## URA4 (Dihydroorotase) in Saccharomyces cerevisiae

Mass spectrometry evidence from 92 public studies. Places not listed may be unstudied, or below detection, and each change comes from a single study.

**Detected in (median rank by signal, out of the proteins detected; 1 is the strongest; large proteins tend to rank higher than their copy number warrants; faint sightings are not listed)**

cultured cells | no. 670 of 2900 (88 studies, middle half 500 to 880)
colonies | no. 840 of 2500 (1 study)
meiotic cells | no. 1200 of 2600 (1 study)

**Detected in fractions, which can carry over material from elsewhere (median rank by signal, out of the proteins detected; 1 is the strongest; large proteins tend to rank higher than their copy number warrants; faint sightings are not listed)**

cultured cells, cytosol | no. 380 of 2600 (1 study)
cultured cells, vacuoles | no. 460 of 2000 (1 study)
cultured cells, soluble fraction | no. 540 of 2700 (2 studies, 360 to 720)

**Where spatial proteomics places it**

cytosol | yeast cells

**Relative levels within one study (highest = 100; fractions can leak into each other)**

fractions of cultured cells: whole 100, carbonate-washed membranes 50, ER membranes, Rtn1 immunoisolation 36, crude membranes 33
fractions of cultured cells: cytosol 100, 3,000 g pellet 24, 1,000 g pellet 20, 6,000 g pellet 19, down to 78,000 g pellet 4

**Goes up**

whi2 deletion vs wild type — Saccharomyces cerevisiae P1 strain colonies grown 4 days on GMA medium — 1.6× (n=3)
psr1 psr2 double deletion vs wild type — Saccharomyces cerevisiae P1 strain colonies grown 4 days on GMA medium — 1.8× (n=3)
46 °C for 30 min vs 25 °C — soluble fraction of Saccharomyces cerevisiae cultures — 1.7× (n=3)
nitrogen limitation (C/N 30) vs carbon limitation — Saccharomyces cerevisiae chemostat cultures at dilution rate 0.2 per hour — 1.8× (n=2)
nitrogen limitation (C/N 50) vs carbon limitation — Saccharomyces cerevisiae chemostat cultures at dilution rate 0.2 per hour — 2.2× (n=2)
nitrogen limitation (C/N 115) vs carbon limitation — Saccharomyces cerevisiae chemostat cultures at dilution rate 0.2 per hour — 2.5× (n=2)
Zeocin vs untreated, in wild-type cells — chromatin fraction of alpha-factor G1-arrested Saccharomyces cerevisiae cells — 1.3× (n=3)
Hsf1 depletion with Msn2/Msn4 deletion vs control strain, at 37 °C for 30 min — Saccharomyces cerevisiae anchor-away strain cells — 2.4× (n=3)
UPF3 deletion vs wild type — Saccharomyces cerevisiae cells — 1.6× (n=4)
desiccated and rehydrated soluble fraction vs total lysate — clarified lysate of Saccharomyces cerevisiae BY4742 cells from log-phase culture — 2.2× (n=3)

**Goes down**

tunicamycin (4 h) vs untreated — wild-type Saccharomyces cerevisiae cells grown in SCD medium — 1.7× (n=4)
tunicamycin (4 h) vs untreated, in rpn4 deletion cells — wild-type Saccharomyces cerevisiae cells grown in SCD medium — 1.5× (n=4)
NatA catalytic subunit (naa10) knockout vs wild type, both in synthetic complete medium at 30 °C — BY4741 yeast cells — 2.6× (n=4)
NatB catalytic subunit (naa20) knockout vs wild type, both in synthetic complete medium at 30 °C — BY4741 yeast cells — 4.5× (n=4)
41°C for 4 h vs 25°C, in wild-type — Saccharomyces cerevisiae BY4741 cells grown in YPD — 1.7× (n=3)
ethanol vs glucose as carbon source, wild type — Saccharomyces cerevisiae cells — 2.6× (n=4)
Su9 presequence-Mge1 vs native Mge1, both under PSD1 overexpression stress — whole-cell lysates of W303 yeast expressing V5-Pdr3 — 1.7× (n=3)

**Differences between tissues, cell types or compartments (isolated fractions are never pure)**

Elo3-isolated ER membranes vs whole cell lysate — Saccharomyces cerevisiae cells expressing Elo3 bait grown in SCD complete medium — 2.5× lower (n=3)
Rtn1-isolated ER membranes vs whole cell lysate — Saccharomyces cerevisiae cells expressing Rtn1 bait grown in SCD complete medium — 1.8× lower (n=3)